# Saccharomyces cerevisiae YGK1 5'-deoxynucleotidase YGK1

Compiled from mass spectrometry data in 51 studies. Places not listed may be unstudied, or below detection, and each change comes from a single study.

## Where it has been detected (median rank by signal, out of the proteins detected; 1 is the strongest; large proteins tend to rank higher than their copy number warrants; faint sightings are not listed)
* cultured cells | no. 1700 of 3400 (49 studies, middle half 1400 to 2000)

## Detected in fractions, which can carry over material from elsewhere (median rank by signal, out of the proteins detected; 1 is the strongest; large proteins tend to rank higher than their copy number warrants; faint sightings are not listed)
* cultured cells, soluble fraction | no. 750 of 2700 (1 study)

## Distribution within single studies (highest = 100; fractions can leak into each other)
* fractions of cultured cells: cytosol 100, 1,000 g pellet 7, 24,000 g pellet 6, 3,000 g pellet 6, down to 6,000 g pellet 3

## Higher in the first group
* 42 °C for 60 min vs 25 °C, Hsf1-depleted Msn2/4-deleted cells [Saccharomyces cerevisiae cells]: 2.9x (n=3)
* 37 °C for 60 min vs 25 °C, Hsf1-depleted Msn2/4-deleted cells [Saccharomyces cerevisiae cells]: 3.1x (n=3)
* Hsf1 depletion with Msn2/Msn4 deletion vs wild type, at 37 °C for 60 min [Saccharomyces cerevisiae cells]: 5.5x (n=3)

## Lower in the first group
* tunicamycin (4 h) vs untreated [wild-type Saccharomyces cerevisiae cells grown in SCD medium]: 1.5x (n=4)
* rpn4 deletion vs wild type, both untreated [wild-type Saccharomyces cerevisiae cells grown in SCD medium]: 1.5x (n=4)
* 42 °C for 30 min vs 25 °C [soluble fraction of Saccharomyces cerevisiae cultures]: 2x (n=6)
* 46 °C for 30 min vs 25 °C [soluble fraction of Saccharomyces cerevisiae cultures]: 8x (n=3)
* nitrogen limitation (C/N 30) vs carbon limitation [Saccharomyces cerevisiae chemostat cultures at dilution rate 0.2 per hour]: 1.5x (n=2)
* nitrogen limitation (C/N 50) vs carbon limitation [Saccharomyces cerevisiae chemostat cultures at dilution rate 0.2 per hour]: 1.6x (n=2)

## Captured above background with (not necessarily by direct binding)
* microcystin-LR beads (rapamycin-treated cells) vs empty beads [pull-downs from Saccharomyces cerevisiae cell lysates]: 5x (n=3)
* microcystin-LR beads (exponentially growing cells) vs empty beads [pull-downs from Saccharomyces cerevisiae cell lysates]: 5.3x (n=3)

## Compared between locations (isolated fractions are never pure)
* Elo3-isolated ER membranes vs whole cell lysate [Saccharomyces cerevisiae cells expressing Elo3 bait grown in SCD complete medium]: 1.9x lower (n=3)
* Rtn1-isolated ER membranes vs whole cell lysate [Saccharomyces cerevisiae cells expressing Rtn1 bait grown in SCD complete medium]: 1.6x lower (n=3)